# MGAL_10B090487 Small subunit ribosomal protein S5e, Mytilus galloprovincialis

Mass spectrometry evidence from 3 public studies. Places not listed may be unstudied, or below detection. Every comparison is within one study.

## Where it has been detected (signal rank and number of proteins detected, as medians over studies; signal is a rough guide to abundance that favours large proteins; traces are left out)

- oocytes | #240 of 2700 (1 study)
- hemocytes | #250 of 1100 (1 study)
- gill | #500 of 3600 (1 study)